Proteome of mixed primary cortical cultures from neonatal mouse infected with herpes simplex virus type 1 [1-204 of 4094]

Mixed cultures of neurons and glia were prepared from the neocortex of newborn C57BL/6J mice. After six days they were inoculated with herpes simplex virus type 1 (strain 17+) at a high multiplicity of infection and harvested 20 hours later, before virus-induced cell death sets in. In these cultures the virus infects mainly astrocytes, then neurons and oligodendrocytes, and few microglia. Host proteins in the cell lysates were measured by gel-based, label-free mass spectrometry.

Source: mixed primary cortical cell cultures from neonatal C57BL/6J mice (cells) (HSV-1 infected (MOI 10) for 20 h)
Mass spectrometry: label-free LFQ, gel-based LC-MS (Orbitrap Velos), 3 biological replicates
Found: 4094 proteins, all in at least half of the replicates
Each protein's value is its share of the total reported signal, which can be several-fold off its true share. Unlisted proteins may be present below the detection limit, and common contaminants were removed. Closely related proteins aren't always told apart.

Histone H4 (H4c1) [P62806]: 48000 ppm; Actin, cytoplasmic 1 (Actb) [P60710]: 44000 ppm; Histone H2B type 1-C/E/G (H2bc4/H2bc9/H2bc18/…) [Q6ZWY9]: 24000 ppm; Heat shock cognate 71 kDa protein (Hspa8) [P63017]: 22000 ppm; Tubulin alpha-1A chain (Tuba1a/Tuba3a) [P68369]: 21000 ppm; Vimentin (Vim) [P20152]: 16000 ppm; Histone H3.2 (H3c2) [P84228]: 16000 ppm; Histone H2A type 2-A (Hist2h2aa1/H2ac20) [Q6GSS7]: 15000 ppm; Creatine kinase B-type (Ckb) [Q04447]: 14000 ppm; ATP synthase F(1) complex catalytic subunit beta, mitochondrial (Atp5f1b) [P56480]: 14000 ppm; Heat shock protein HSP 90-beta (Hsp90ab1) [P11499]: 13000 ppm; Malate dehydrogenase, mitochondrial (Mdh2) [P08249]: 11000 ppm; Dihydropyrimidinase-related protein 2 (Dpysl2) [O08553]: 11000 ppm; ATP synthase F(1) complex subunit alpha, mitochondrial (Atp5f1a) [Q03265]: 10000 ppm; 14-3-3 protein zeta/delta (Ywhaz) [P63101]: 9700 ppm; Dihydropyrimidinase-related protein 3 (Dpysl3) [Q62188]: 8000 ppm; Elongation factor 1-alpha 1 (Eef1a1) [P10126]: 7800 ppm; Glial fibrillary acidic protein (Gfap) [P03995]: 7800 ppm; Transketolase (Tkt) [P40142]: 7400 ppm; Endoplasmic reticulum chaperone BiP (Hspa5) [P20029]: 7200 ppm.
Peptidyl-prolyl cis-trans isomerase A (Ppia) [P17742]: 6900 ppm; Histone H1.2 (H1-2) [P15864]: 6700 ppm; Tubulin beta-4B chain (Tubb4b) [P68372]: 5800 ppm; Peroxiredoxin-6 (Prdx6) [O08709]: 5700 ppm; Glyceraldehyde-3-phosphate dehydrogenase (Gapdh) [P16858]: 5700 ppm; Elongation factor 2 (Eef2) [P58252]: 5500 ppm; 14-3-3 protein epsilon (Ywhae) [P62259]: 5500 ppm; Peroxiredoxin-2 (Prdx2) [Q61171]: 5300 ppm; Protein disulfide-isomerase A3 (Pdia3) [P27773]: 5300 ppm; Glutathione S-transferase Mu 1 (Gstm1) [P10649]: 5200 ppm; Transitional endoplasmic reticulum ATPase (Vcp) [Q01853]: 5200 ppm; Ubiquitin-ribosomal protein eS31 fusion protein (Rps27a) [P62983]: 5100 ppm; Acyl-CoA-binding protein (Dbi) [P31786]: 5100 ppm; Aspartate aminotransferase, mitochondrial (Got2) [P05202]: 5000 ppm; Pyruvate kinase PKM (Pkm) [P52480]: 4900 ppm; Alpha-enolase (Eno1) [P17182]: 4700 ppm; Glutamate dehydrogenase 1, mitochondrial (Glud1) [P26443]: 4500 ppm; Heat shock protein HSP 90-alpha (Hsp90aa1) [P07901]: 4100 ppm; Fatty acid-binding protein, brain (Fabp7) [P51880]: 4000 ppm; 60 kDa heat shock protein, mitochondrial (Hspd1) [P63038]: 4000 ppm.
Clathrin heavy chain 1 (Cltc) [Q68FD5]: 3900 ppm; Lamin-B1 (Lmnb1) [P14733]: 3900 ppm; Heterogeneous nuclear ribonucleoproteins A2/B1 (Hnrnpa2b1) [O88569]: 3700 ppm; Cytosolic 10-formyltetrahydrofolate dehydrogenase (Aldh1l1) [Q8R0Y6]: 3500 ppm; Non-selective voltage-gated ion channel VDAC1 (Vdac1) [Q60932]: 3500 ppm; Endoplasmin (Hsp90b1) [P08113]: 3400 ppm; Aconitate hydratase, mitochondrial (Aco2) [Q99KI0]: 3400 ppm; Phosphoglycerate kinase 1 (Pgk1) [P09411]: 3400 ppm; Histone H2A type 1-H (H2ac12/Hist1h2af/H2ac25/…) [Q8CGP6]: 3400 ppm; Ubiquitin-like modifier-activating enzyme 1 (Uba1) [Q02053]: 3400 ppm; ADP/ATP translocase 1 (Slc25a4) [P48962]: 3400 ppm; Fructose-bisphosphate aldolase A (Aldoa) [P05064]: 3300 ppm; Cytoplasmic dynein 1 heavy chain 1 (Dync1h1) [Q9JHU4]: 3200 ppm; 14-3-3 protein gamma (Ywhag) [P61982]: 3000 ppm; Microtubule-associated protein 1B (Map1b) [P14873]: 2900 ppm; Heterogeneous nuclear ribonucleoprotein A1 (Hnrnpa1) [P49312]: 2800 ppm; Rab GDP dissociation inhibitor beta (Gdi2) [Q61598]: 2600 ppm; Filamin-A (Flna) [Q8BTM8]: 2600 ppm; Dihydropyrimidinase-related protein 5 (Dpysl5) [Q9EQF6]: 2600 ppm; Peroxiredoxin-1 (Prdx1) [P35700]: 2600 ppm.
Dihydropyrimidinase-related protein 1 (Crmp1) [P97427]: 2500 ppm; Nucleolin (Ncl) [P09405]: 2500 ppm; Protein disulfide-isomerase (P4hb) [P09103]: 2500 ppm; Nucleoside diphosphate kinase B (Nme2) [Q01768]: 2500 ppm; Spectrin alpha chain, non-erythrocytic 1 (Sptan1) [P16546]: 2400 ppm; Malate dehydrogenase, cytoplasmic (Mdh1) [P14152]: 2400 ppm; Exportin-2 (Cse1l) [Q9ERK4]: 2400 ppm; Citrate synthase, mitochondrial (Cs) [Q9CZU6]: 2400 ppm; Glucose-6-phosphate isomerase (Gpi) [P06745]: 2400 ppm; High mobility group protein B1 (Hmgb1) [P63158]: 2300 ppm; Cytochrome b-c1 complex subunit 2, mitochondrial (Uqcrc2) [Q9DB77]: 2300 ppm; Cofilin-1 (Cfl1) [P18760]: 2200 ppm; Dihydrolipoyl dehydrogenase, mitochondrial (Dld) [O08749]: 2200 ppm; L-lactate dehydrogenase B chain (Ldhb) [P16125]: 2100 ppm; Glycogen phosphorylase, brain form (Pygb) [Q8CI94]: 2100 ppm; Stress-70 protein, mitochondrial (Hspa9) [P38647]: 2100 ppm; Fructose-bisphosphate aldolase C (Aldoc) [P05063]: 2000 ppm; Protein disulfide-isomerase A4 (Pdia4) [P08003]: 2000 ppm; Heat shock 70 kDa protein 4 (Hspa4) [Q61316]: 2000 ppm; Heterogeneous nuclear ribonucleoprotein A3 (Hnrnpa3) [Q8BG05]: 2000 ppm.
Calreticulin (Calr) [P14211]: 2000 ppm; Heterogeneous nuclear ribonucleoprotein K (Hnrnpk) [P61979]: 1900 ppm; Heterogeneous nuclear ribonucleoprotein H (Hnrnph1) [O35737]: 1900 ppm; Phosphatidylethanolamine-binding protein 1 (Pebp1) [P70296]: 1900 ppm; Phosphoglycerate mutase 1 (Pgam1) [Q9DBJ1]: 1900 ppm; Annexin A5 (Anxa5) [P48036]: 1900 ppm; Histone H1.5 (H1-5) [P43276]: 1800 ppm; Calmodulin (Calm1) [Q3UKW2]: 1800 ppm; Fascin (Fscn1) [Q61553]: 1700 ppm; Calnexin (Canx) [P35564]: 1700 ppm; Neutral alpha-glucosidase AB (Ganab) [Q8BHN3]: 1700 ppm; Splicing factor, proline- and glutamine-rich (Sfpq) [Q8VIJ6]: 1700 ppm; Histone H1.4 (H1-4) [P43274]: 1700 ppm; Cytochrome b-c1 complex subunit 1, mitochondrial (Uqcrc1) [Q9CZ13]: 1600 ppm; L-lactate dehydrogenase A chain (Ldha) [P06151]: 1600 ppm; Hexokinase-1 (Hk1) [P17710]: 1600 ppm; Stathmin (Stmn1) [P54227]: 1600 ppm; High mobility group protein B2 (Hmgb2) [P30681]: 1500 ppm; Ornithine aminotransferase, mitochondrial (Oat) [P29758]: 1500 ppm; Tubulin beta-2B chain (Tubb2b) [Q9CWF2]: 1500 ppm.
Elongation factor 1-gamma (Eef1g) [Q9D8N0]: 1500 ppm; Protein disulfide-isomerase A6 (Pdia6) [Q922R8]: 1500 ppm; Annexin A6 (Anxa6) [P14824]: 1500 ppm; Moesin (Msn) [P26041]: 1500 ppm; Succinyl-CoA:3-ketoacid coenzyme A transferase 1, mitochondrial (Oxct1) [Q9D0K2]: 1400 ppm; Transaldolase (Taldo1) [Q93092]: 1400 ppm; T-complex protein 1 subunit beta (Cct2) [P80314]: 1400 ppm; MICOS complex subunit Mic60 (Immt) [Q8CAQ8]: 1400 ppm; NADH-ubiquinone oxidoreductase 75 kDa subunit, mitochondrial (Ndufs1) [Q91VD9]: 1400 ppm; Cytochrome c oxidase subunit 4 isoform 1, mitochondrial (Cox4i1) [P19783]: 1400 ppm; 10 kDa heat shock protein, mitochondrial (Hspe1) [Q64433]: 1300 ppm; Non-selective voltage-gated ion channel VDAC2 (Vdac2) [Q60930]: 1300 ppm; Spectrin beta chain, non-erythrocytic 1 (Sptbn1) [Q62261]: 1300 ppm; Sodium/potassium-transporting ATPase subunit alpha-2 (Atp1a2) [Q6PIE5]: 1300 ppm; Fatty acid synthase (Fasn) [P19096]: 1300 ppm; Peptidyl-prolyl cis-trans isomerase B (Ppib) [P24369]: 1300 ppm; N(G),N(G)-dimethylarginine dimethylaminohydrolase 1 (Ddah1) [Q9CWS0]: 1300 ppm; Succinate dehydrogenase [ubiquinone] flavoprotein subunit, mitochondrial (Sdha) [Q8K2B3]: 1300 ppm; Rab GDP dissociation inhibitor alpha (Gdi1) [P50396]: 1300 ppm; Heterogeneous nuclear ribonucleoprotein D0 (Hnrnpd) [Q60668]: 1300 ppm.
Dolichyl-diphosphooligosaccharide--protein glycosyltransferase subunit 1 (Rpn1) [Q91YQ5]: 1300 ppm; 14-3-3 protein eta (Ywhah) [P68510]: 1300 ppm; D-3-phosphoglycerate dehydrogenase (Phgdh) [Q61753]: 1300 ppm; Small ribosomal subunit protein uS2 (Rpsa) [P14206]: 1300 ppm; Importin subunit beta-1 (Kpnb1) [P70168]: 1300 ppm; Large ribosomal subunit protein eL6 (Rpl6) [P47911]: 1300 ppm; Histone H1.1 (H1-1) [P43275]: 1200 ppm; T-complex protein 1 subunit alpha (Tcp1) [P11983]: 1200 ppm; Polyadenylate-binding protein 1 (Pabpc1) [P29341]: 1200 ppm; Superoxide dismutase [Cu-Zn] (Sod1) [P08228]: 1200 ppm; Rho GDP-dissociation inhibitor 1 (Arhgdia) [Q99PT1]: 1200 ppm; ATP synthase peripheral stalk subunit b, mitochondrial (Atp5pb) [Q9CQQ7]: 1200 ppm; Alpha-actinin-4 (Actn4) [P57780]: 1200 ppm; Eukaryotic initiation factor 4A-I (Eif4a1) [P60843]: 1200 ppm; Heterogeneous nuclear ribonucleoprotein A/B (Hnrnpab) [Q99020]: 1200 ppm; Serine/threonine-protein phosphatase 2A 65 kDa regulatory subunit A alpha isoform (Ppp2r1a) [Q76MZ3]: 1100 ppm; AP-2 complex subunit beta (Ap2b1) [Q9DBG3]: 1100 ppm; T-complex protein 1 subunit delta (Cct4) [P80315]: 1100 ppm; Proteasome subunit alpha type-7 (Psma7) [Q9Z2U0]: 1100 ppm; T-complex protein 1 subunit zeta (Cct6a) [P80317]: 1100 ppm.
ATP-dependent RNA helicase A (Dhx9) [O70133]: 1100 ppm; ATP synthase F(1) complex subunit gamma, mitochondrial (Atp5f1c) [Q91VR2]: 1100 ppm; Proteasome subunit beta type-5 (Psmb5) [O55234]: 1100 ppm; Isocitrate dehydrogenase [NADP] cytoplasmic (Idh1) [O88844]: 1000 ppm; Non-selective voltage-gated ion channel VDAC3 (Vdac3) [Q60931]: 1000 ppm; V-type proton ATPase catalytic subunit A (Atp6v1a) [P50516]: 1000 ppm; Acetyl-CoA acetyltransferase, mitochondrial (Acat1) [Q8QZT1]: 1000 ppm; Phosphoserine aminotransferase (Psat1) [Q99K85]: 1000 ppm; Puromycin-sensitive aminopeptidase (Npepps) [Q11011]: 1000 ppm; Large ribosomal subunit protein uL1 (Rpl10a) [P53026]: 1000 ppm; Dolichyl-diphosphooligosaccharide--protein glycosyltransferase subunit 2 (Rpn2) [Q9DBG6]: 1000 ppm; Cytochrome c oxidase subunit 2 (Mtco2) [P00405]: 990 ppm; ATP synthase peripheral stalk subunit OSCP, mitochondrial (Atp5po) [Q9DB20]: 990 ppm; Ras-related protein Rab-7a (Rab7a) [P51150]: 990 ppm; Proteasome subunit alpha type-2 (Psma2) [P49722]: 990 ppm; Glutathione S-transferase P 1 (Gstp1) [P19157]: 990 ppm; NADH-cytochrome b5 reductase 3 (Cyb5r3) [Q9DCN2]: 980 ppm; Stress-induced-phosphoprotein 1 (Stip1) [Q60864]: 980 ppm; Solute carrier family 25 member 3 (Slc25a3) [Q8VEM8]: 980 ppm; T-complex protein 1 subunit theta (Cct8) [P42932]: 970 ppm.
Small ribosomal subunit protein eS4 (Rps4x) [P62702]: 970 ppm; Cytochrome c oxidase subunit 5A, mitochondrial (Cox5a) [P12787]: 970 ppm; Core histone macro-H2A.2 (Macroh2a2) [Q8CCK0]: 960 ppm; Heterogeneous nuclear ribonucleoprotein Q (Syncrip) [Q7TMK9]: 960 ppm; Ubiquitin carboxyl-terminal hydrolase 5 (Usp5) [P56399]: 960 ppm; Triosephosphate isomerase (Tpi1) [P17751]: 960 ppm; Guanine nucleotide-binding protein G(I)/G(S)/G(T) subunit beta-1 (Gnb1) [P62874]: 950 ppm; 14-3-3 protein theta (Ywhaq) [P68254]: 950 ppm; Nucleophosmin (Npm1) [Q61937]: 950 ppm; Histone H2A.V (H2az2/H2az1) [Q3THW5]: 950 ppm; T-complex protein 1 subunit eta (Cct7) [P80313]: 950 ppm; Protein SET (Set) [Q9EQU5]: 940 ppm; T-complex protein 1 subunit gamma (Cct3) [P80318]: 930 ppm; Trifunctional enzyme subunit alpha, mitochondrial (Hadha) [Q8BMS1]: 930 ppm; Pyruvate carboxylase, mitochondrial (Pc) [Q05920]: 930 ppm; WD repeat-containing protein 1 (Wdr1) [O88342]: 920 ppm; Filamin-B (Flnb) [Q80X90]: 920 ppm; Proteasome subunit alpha type-6 (Psma6) [Q9QUM9]: 920 ppm; Plectin (Plec) [Q9QXS1]: 920 ppm; ATP synthase peripheral stalk subunit d, mitochondrial (Atp5pd) [Q9DCX2]: 910 ppm.
Sodium/potassium-transporting ATPase subunit beta-1 (Atp1b1) [P14094]: 910 ppm; Tropomyosin alpha-3 chain (Tpm3) [P21107]: 910 ppm; Electrogenic aspartate/glutamate antiporter SLC25A12, mitochondrial (Slc25a12) [Q8BH59]: 900 ppm; Glycerol-3-phosphate dehydrogenase, mitochondrial (Gpd2) [Q64521]: 900 ppm; Peroxiredoxin-5, mitochondrial (Prdx5) [P99029]: 900 ppm; Aspartate aminotransferase, cytoplasmic (Got1) [P05201]: 900 ppm; T-complex protein 1 subunit epsilon (Cct5) [P80316]: 890 ppm; Cathepsin D (Ctsd) [P18242]: 890 ppm; Small ribosomal subunit protein uS3 (Rps3) [P62908]: 880 ppm; Small ribosomal subunit protein uS13 (Rps18) [P62270]: 880 ppm; Cytochrome c1, heme protein, mitochondrial (Cyc1) [Q9D0M3]: 880 ppm; Interleukin enhancer-binding factor 2 (Ilf2) [Q9CXY6]: 870 ppm; ATP-citrate synthase (Acly) [Q91V92]: 870 ppm; 14-3-3 protein beta/alpha (Ywhab) [Q9CQV8]: 860 ppm; Large ribosomal subunit protein uL10 (Rplp0) [P14869]: 840 ppm; Adenylyl cyclase-associated protein 1 (Cap1) [P40124]: 840 ppm; Transmembrane emp24 domain-containing protein 10 (Tmed10) [Q9D1D4]: 840 ppm; 26S proteasome non-ATPase regulatory subunit 2 (Psmd2) [Q8VDM4]: 840 ppm; Isocitrate dehydrogenase [NAD] subunit alpha, mitochondrial (Idh3a) [Q9D6R2]: 840 ppm; ADP/ATP translocase 2 (Slc25a5) [P51881]: 830 ppm.
Proteasome subunit alpha type-5 (Psma5) [Q9Z2U1]: 820 ppm; Myosin-10 (Myh10) [Q61879]: 820 ppm; Microtubule-actin cross-linking factor 1, isoforms 1/2/3/4 (Macf1) [Q9QXZ0]: 810 ppm; Adenosylhomocysteinase (Ahcy) [P50247]: 800 ppm.

Histones, actin, tubulin and chaperones dominate, together with glial markers such as GFAP, vimentin and Fabp7 and neuronal Dpysl2 and Dpysl3, so the culture's cell-type signature is still intact at this time point. Only mouse proteins are ranked here, so viral proteins are not part of this list.